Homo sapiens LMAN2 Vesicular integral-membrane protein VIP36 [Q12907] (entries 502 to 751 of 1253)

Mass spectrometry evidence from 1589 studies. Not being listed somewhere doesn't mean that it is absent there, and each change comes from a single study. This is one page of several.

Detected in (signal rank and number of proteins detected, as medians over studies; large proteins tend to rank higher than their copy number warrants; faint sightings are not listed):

intestinal epithelial cell monolayers [no. 1000 of 5500 (1 study)]
small airway [no. 700 of 2600 (1 study)]
A549-ACE2 cells (Homo sapiens with Severe acute respiratory syndrome-related coronavirus) [no. 1000 of 5700 (1 study)]
MCF7-TR cells [no. 760 of 3100 (1 study)]
circulating osteoprogenitor cells [no. 730 of 2900 (1 study)]
vitreous humor [no. 350 of 640 (3 studies, 310 to 350)]
A549-hACE2 cells (Homo sapiens with Severe acute respiratory syndrome coronavirus 2) [no. 1100 of 6700 (1 study)]
BLM cells [no. 1200 of 7700 (1 study)]
DAOY cells [no. 1100 of 5900 (2 studies, 490 to 1600)]
AsPC-1 cells [no. 870 of 4000 (3 studies, 490 to 1000)]
sonicate fluid [no. 720 of 2700 (1 study)]
LN-18 cells [no. 660 of 2300 (1 study)]
BJ-5ta cells [no. 1100 of 6400 (1 study)]
HPNE cells [no. 980 of 4900 (1 study)]
bone marrow mesenchymal stem cells [no. 880 of 4000 (3 studies, 620 to 960)]
neuroblastoma cells [no. 860 of 3800 (1 study)]
WPMY-1 cells [no. 780 of 3100 (1 study)]
A375R cells [no. 1100 of 5600 (1 study)]
gingival crevicular fluid (Homo sapiens with microbial community) [no. 700 of 2500 (1 study)]
Huh-7 Lunet cells [no. 730 of 2700 (1 study)]
nasal epithelium ALI culture (Homo sapiens with Severe acute respiratory syndrome coronavirus 2) [no. 920 of 4300 (1 study)]
synovial fluid [no. 310 of 490 (1 study)]
induced regulatory T cells [no. 830 of 3500 (1 study)]
HEK293 Flp-In cells [no. 1300 of 8400 (1 study)]
MDA-MB-231 cells [no. 960 of 4600 (36 studies, middle half 730 to 1400)]
sputum [no. 670 of 2200 (2 studies, 480 to 860)]
synovial fibroblasts [no. 660 of 2200 (3 studies, 250 to 1000)]
H1944 cells [no. 740 of 2700 (1 study)]
NT2-D1 cells [no. 990 of 4800 (1 study)]
kidney cortex [no. 800 of 3100 (3 studies, 500 to 2000)]
SK-N-SH cells (Homo sapiens with West Nile virus) [no. 810 of 3200 (1 study)]
ascending colon [no. 680 of 2300 (1 study)]
pancreatic neuroendocrine neoplasm [no. 1200 of 7000 (1 study)]
fibroblastic foci [no. 640 of 2000 (2 studies, 600 to 690)]
air-liquid interface bronchial epithelial cultures (Homo sapiens with Rhinovirus C) [no. 630 of 1900 (1 study)]
chronic lymphocytic leukemia cells [no. 890 of 3800 (3 studies, 740 to 1300)]
SK-N-BE(2)-C cells [no. 990 of 4700 (1 study)]
ReN-derived astrocytes [no. 700 of 2300 (1 study)]
SW1990 cells [no. 1200 of 7000 (1 study)]
blood plasma [no. 420 of 840 (7 studies, 330 to 740)]
C1R cells [no. 690 of 2200 (1 study)]
stem cell-derived cerebral organoids [no. 1100 of 5600 (1 study)]
LS174T cells [no. 1000 of 4700 (2 studies, 810 to 1200)]
MO3.13 cells [no. 720 of 2400 (2 studies, 410 to 1000)]
podocytes [no. 750 of 2700 (2 studies, 720 to 780)]
memory T cells [no. 1100 of 5500 (1 study)]
umbilical vein endothelial cells [no. 940 of 4100 (6 studies, 500 to 1400)]
triple-negative breast cancer cells [no. 700 of 2300 (1 study)]
giant cell tumor of bone cells [no. 1200 of 7000 (1 study)]
PeTa cells [no. 890 of 3700 (1 study)]
breast [no. 960 of 4200 (4 studies, 730 to 1100)]
HPAF-II cells [no. 760 of 2700 (3 studies, 740 to 1000)]
HCC1937 cells [no. 940 of 4100 (1 study)]
MM.1S cells [no. 1100 of 5600 (8 studies, middle half 400 to 1400)]
A549-ACE2 cells [no. 1100 of 5700 (3 studies, 910 to 2600)]
2102Ep cells [no. 840 of 3200 (1 study)]
HCCLM3 cells [no. 1100 of 5800 (1 study)]
iPSC-derived astrocytes (Homo sapiens with JC polyomavirus) [no. 1300 of 7600 (1 study)]
telencephalic organoids [no. 1100 of 5900 (1 study)]
fibroblasts (Homo sapiens with human cytomegalovirus) [no. 1200 of 6600 (1 study)]
HEL92.1.7 cells [no. 1100 of 5800 (1 study)]
H1688 cells [no. 690 of 2200 (1 study)]
NALM-6 cells [no. 1400 of 8100 (1 study)]
SK-N-SH cells (Homo sapiens with Japanese encephalitis virus) [no. 850 of 3200 (1 study)]
RS4;11 cells [no. 1100 of 5800 (1 study)]
NT2 cells [no. 1200 of 6100 (2 studies, 800 to 1500)]
epithelium overlying fibroblastic foci [no. 760 of 2500 (1 study)]
BT-549 cells [no. 1200 of 5900 (4 studies, 640 to 1700)]
esophageal epithelium [no. 760 of 2500 (1 study)]
Huh1 cells [no. 1200 of 5900 (2 studies, 700 to 1600)]
iPSC-derived cardiomyocyte differentiation culture [no. 1000 of 4400 (1 study)]
UMRC-2 cells [no. 750 of 2400 (1 study)]
hTERT RPE-1 cells [no. 1300 of 7100 (3 studies, 720 to 1500)]
skin-derived mast cells [no. 980 of 4100 (1 study)]
iPS cells [no. 960 of 3800 (4 studies, 860 to 1400)]
differentiated SH-SY5Y cells [no. 560 of 1300 (1 study)]
subcutaneous adipose tissue [no. 970 of 3900 (3 studies, 700 to 1000)]
colon submucosa/wall [no. 850 of 3000 (1 study)]
VM-Cub-1 cells [no. 760 of 2400 (1 study)]
H226 cells [no. 880 of 3100 (1 study)]
T24 cells [no. 860 of 3000 (3 studies, 740 to 1300)]
iPSC-derived neural cells [no. 1400 of 8300 (1 study)]
SUP-T1 cells [no. 830 of 2700 (2 studies, 730 to 920)]
RKO cells [no. 1200 of 5200 (9 studies, middle half 960 to 1400)]
HEK293T cells (Homo sapiens with Severe acute respiratory syndrome coronavirus 2) [no. 1200 of 5200 (1 study)]
stratum corneum [no. 950 of 3500 (1 study)]
epithelial cells [no. 860 of 2900 (1 study)]
decidua [no. 700 of 1900 (1 study)]
HFFF2 cells [no. 1300 of 6700 (1 study)]
A1847 cells [no. 1100 of 4400 (1 study)]
KARPAS-45 cells [no. 930 of 3400 (1 study)]
1BR3-hTERT cells [no. 1400 of 7400 (1 study)]
KBM-7 cells [no. 1400 of 7500 (1 study)]
HaCaT cells [no. 1100 of 4900 (6 studies, 290 to 2100)]
vertebral bone marrow [no. 450 of 760 (1 study)]
MRC-5 cells [no. 960 of 3500 (3 studies, 220 to 2100)]
lung airway cells [no. 630 of 1500 (1 study)]
LUHMES cells [no. 1100 of 4700 (2 studies, 1000 to 1200)]
retinal pigment epithelium [no. 1400 of 7100 (1 study)]
CFPAC-1 cells [no. 760 of 2200 (2 studies, 480 to 1000)]
HFFF-TERT fibroblasts [no. 1400 of 6900 (2 studies, 970 to 1700)]
paraganglioma [no. 960 of 3500 (1 study)]
skin [no. 960 of 3400 (9 studies, middle half 770 to 1200)]
renal proximal tubular epithelial cells (Homo sapiens with BK polyomavirus) [no. 1400 of 7500 (1 study)]
pancreatic stroma [no. 740 of 2000 (1 study)]
teratoma [no. 970 of 3400 (1 study)]
DLD-1 cells [no. 1000 of 3800 (9 studies, middle half 860 to 1100)]
HFFF-TERT fibroblasts (Homo sapiens with Vaccinia virus) [no. 1400 of 6900 (2 studies, 1000 to 1700)]
intrahepatic cholangiocarcinoma cell lines [no. 850 of 2700 (1 study)]
BT-474 cells [no. 1300 of 5800 (4 studies, 520 to 1600)]
choroid plexus organoids [no. 1300 of 6300 (1 study)]
HCT116 cells [no. 1200 of 5400 (32 studies, middle half 930 to 1500)]
H4 neuroglioma cells [no. 980 of 3500 (1 study)]
Hep3B2.1-7 cells [no. 1400 of 6600 (1 study)]
kidney organoids [no. 1000 of 3800 (2 studies, 1000 to 1100)]
aortic smooth muscle cells [no. 1200 of 5300 (1 study)]
LPS141 cells [no. 1400 of 6600 (1 study)]
HFFF2 cells (Homo sapiens with Human betaherpesvirus 5) [no. 1400 of 6800 (1 study)]
SET-2 cells [no. 1300 of 5900 (1 study)]
SGBS preadipocytes [no. 860 of 2600 (1 study)]
PSN1 cells [no. 1600 of 8900 (1 study)]
NCI-H1650 cells [no. 980 of 3300 (1 study)]
iPSC-derived cardioids [no. 1100 of 4600 (1 study)]
infrarenal aorta [no. 820 of 2300 (1 study)]
naive T cells [no. 1200 of 5400 (1 study)]
MelJuSo cells [no. 1200 of 5000 (2 studies, 920 to 1500)]
SNU-423 cells [no. 1400 of 6600 (1 study)]
H1975 cells [no. 940 of 3000 (1 study)]
epiretinal membrane [no. 580 of 1200 (1 study)]
peripheral blood leukocytes [no. 1100 of 4100 (1 study)]
OVCAR-8 cells [no. 1300 of 6000 (3 studies, 1100 to 1500)]
HMC3 cells [no. 1500 of 8100 (2 studies, 370 to 2700)]
JeKo-1 cells [no. 1300 of 5500 (1 study)]
iPSC-derived neural stem cells (Homo sapiens with Zika virus) [no. 670 of 1500 (1 study)]
iPSC-derived podocytes [no. 1000 of 3400 (1 study)]
SUIT-2 cells [no. 830 of 2300 (2 studies, 680 to 980)]
urothelial cells (Homo sapiens with BK polyomavirus) [no. 1500 of 7500 (1 study)]
monocyte-derived dendritic cells [no. 800 of 2100 (1 study)]
K029A cells [no. 1400 of 6600 (1 study)]
NCI-H1975 cells [no. 1300 of 5500 (2 studies, 1100 to 1500)]
A549 cells (Homo sapiens with Severe acute respiratory syndrome coronavirus 2) [no. 1100 of 4100 (4 studies, 700 to 2000)]
SQ20B cells [no. 990 of 3200 (1 study)]
NBL-S cells [no. 1100 of 3900 (1 study)]
ACHN cells [no. 1000 of 3400 (1 study)]
renal proximal tubular epithelial cells [no. 1500 of 7500 (1 study)]
kidney tubulointerstitium [no. 1500 of 6800 (1 study)]
pancreatic tumor stroma [no. 780 of 1900 (1 study)]
SKOV3-IP1 cells [no. 1400 of 6300 (1 study)]
left ventricle [no. 1300 of 5000 (5 studies, 1000 to 1900)]
placenta [no. 720 of 1600 (3 studies, 390 to 890)]
olfactory bulb [no. 1000 of 3300 (1 study)]
MDA-MB-231-LM2 cells [no. 1300 of 5600 (1 study)]
P12-ICHIKAWA cells [no. 1000 of 3300 (1 study)]
urothelial cells [no. 1600 of 7500 (1 study)]
regulatory T cells [no. 1000 of 3100 (1 study)]
conventional CD4+ T cells [no. 990 of 3000 (1 study)]
Capan-2 cells [no. 890 of 2400 (3 studies, 770 to 990)]
OE19 cells [no. 1000 of 3200 (1 study)]
NLF cells [no. 1100 of 3600 (1 study)]
lymphoblastoid cells [no. 1100 of 3600 (2 studies)]
Hs 766T cells [no. 900 of 2400 (2 studies, 740 to 1100)]
thymus [no. 1000 of 3100 (1 study)]
HSC-6 cells [no. 1000 of 3200 (1 study)]
bronchoalveolar lavage fluid [no. 820 of 2000 (3 studies, 450 to 1300)]
Ishikawa cells [no. 1400 of 5400 (2 studies, 490 to 2200)]
tonsil [no. 1300 of 5000 (1 study)]
carotid atherosclerotic plaque [no. 1000 of 3000 (2 studies, 570 to 1500)]
MOLT-16 cells [no. 1100 of 3400 (1 study)]
diffuse intrinsic pontine glioma cells [no. 1100 of 3300 (1 study)]
kidney tubules [no. 1300 of 5000 (1 study)]
RPTEC/TERT1 cells [no. 1100 of 3300 (2 studies, 1000 to 1200)]
SK-N-SH cells (Homo sapiens with Severe acute respiratory syndrome coronavirus 2) [no. 1300 of 4600 (1 study)]
SK-N-BE(2) cells (Homo sapiens with Human alphaherpesvirus 3) [no. 1400 of 5600 (1 study)]
BxPC-3 cells [no. 920 of 2400 (1 study)]
tear fluid [no. 1000 of 3000 (5 studies, 760 to 1300)]
HMEC-1 cells [no. 1100 of 3300 (1 study)]
KM12 cells [no. 1400 of 5500 (2 studies, 1100 to 1700)]
myoblasts [no. 990 of 2700 (2 studies, 780 to 1200)]
SK-N-BE(2) cells [no. 1600 of 6600 (2 studies, 1300 to 1800)]
Caki-2 cells [no. 1100 of 3300 (1 study)]
SCC61 cells [no. 1100 of 3300 (1 study)]
uterine fluid [no. 960 of 2400 (1 study)]
Ewing sarcoma cells [no. 1700 of 7300 (1 study)]
naive B cells [no. 1100 of 3300 (2 studies, 1100 to 1200)]
left ventricle myocardium [no. 1000 of 2700 (2 studies, 930 to 1100)]
skeletal muscle myotubes [no. 1100 of 3400 (2 studies, 1100 to 1200)]
HUVEC-CS cells [no. 1500 of 5900 (1 study)]
cartilage chondrocytes [no. 1100 of 3100 (1 study)]
muscle-tendon tissue [no. 1100 of 3000 (1 study)]
embryonic stem cells [no. 1600 of 7100 (6 studies, 1100 to 2200)]
HCC38 cells [no. 610 of 960 (1 study)]
NCM460 cells [no. 720 of 1300 (1 study)]
fibroblasts (Homo sapiens with Murine respirovirus) [no. 1700 of 7300 (1 study)]
U1 cells (Homo sapiens with Human immunodeficiency virus 1) [no. 1600 of 6400 (1 study)]
prostate [no. 1000 of 2500 (3 studies, 160 to 1500)]
right ventricle myocardium [no. 1000 of 2600 (1 study)]
kidney [no. 1100 of 3200 (7 studies, 720 to 1700)]
duodenum [no. 720 of 1300 (2 studies, 670 to 780)]
A549 cells (Homo sapiens with Influenza B virus) [no. 1400 of 5300 (1 study)]
MEL202 R625G-DEG cells [no. 1800 of 7900 (1 study)]
IMR-32 cells [no. 1100 of 3200 (1 study)]
iPSC-derived retinal pigment epithelium [no. 1700 of 7600 (1 study)]
ABC-1 cells [no. 1200 of 3300 (1 study)]
RT-112 cells [no. 1000 of 2600 (2 studies, 760 to 1300)]
mural thrombus [no. 840 of 1700 (1 study)]
MKN cells [no. 950 of 2200 (1 study)]
A-498 cells [no. 1500 of 5300 (2 studies, 1400 to 1500)]
imBMEP-A cells [no. 1200 of 3500 (1 study)]
SW48 cells [no. 1200 of 3400 (1 study)]
HPDE cells [no. 1000 of 2500 (1 study)]
UPMD2 cells [no. 1200 of 3200 (1 study)]
Flp-In 293 cells [no. 1800 of 7700 (1 study)]
epidermis [no. 1000 of 2400 (2 studies, 880 to 1200)]
iris [no. 1100 of 2800 (1 study)]
B cells [no. 1100 of 2900 (3 studies, 860 to 4100)]
HSB-2 cells [no. 1200 of 3300 (1 study)]
meninges [no. 1100 of 2800 (2 studies, 830 to 1300)]
prostate tumor xenograft [no. 800 of 1500 (1 study)]
KMS-34 cells [no. 1400 of 4700 (1 study)]
NCI-H838 cells [no. 1200 of 3100 (1 study)]
bone marrow reticulocytes [no. 870 of 1700 (1 study)]
iPSC-derived neuronal cells [no. 1800 of 7600 (1 study)]
distal colon [no. 820 of 1600 (1 study)]
LOUCY cells [no. 1300 of 3600 (1 study)]
lymph node [no. 940 of 2000 (1 study)]
QBI-293 cells [no. 1800 of 7000 (1 study)]
OCI-Ly1 cells [no. 1900 of 7900 (1 study)]
HFE cells [no. 860 of 1700 (1 study)]
brain [no. 1500 of 5100 (3 studies, 1300 to 1900)]
LNCaP-abl cells [no. 920 of 1900 (1 study)]
Panc 10.05 cells [no. 1600 of 5500 (1 study)]
right atrial appendage [no. 1300 of 3900 (1 study)]
colon cancer cells [no. 1700 of 6100 (1 study)]
alveolar type 2 epithelial cells [no. 1100 of 2600 (1 study)]
heart left ventricle [no. 1400 of 4300 (4 studies, 1100 to 1800)]
H1792 cells [no. 1200 of 2900 (1 study)]
iPSC-derived skeletal muscle cells [no. 730 of 1200 (1 study)]
Caki-1 cells [no. 1100 of 2800 (2 studies, 1100 to 1200)]
myocardium [no. 1200 of 2800 (1 study)]
SCC13 cells [no. 1400 of 4400 (1 study)]
midbrain organoids [no. 1400 of 4400 (2 studies, 1400 to 1500)]
MOLT-4 cells [no. 1600 of 5600 (2 studies, 1400 to 1900)]
CD3+ T cells [no. 1200 of 3100 (1 study)]
92-1 cells [no. 1200 of 2900 (1 study)]
proximal colon [no. 870 of 1600 (1 study)]
T-ALL cells [no. 1900 of 7500 (1 study)]
endometrium [no. 1400 of 4000 (1 study)]
PC-3 and PC-3M cells [no. 1100 of 2600 (1 study)]
tumor [no. 1800 of 6200 (1 study)]
dermis [no. 1100 of 2500 (2 studies, 980 to 1300)]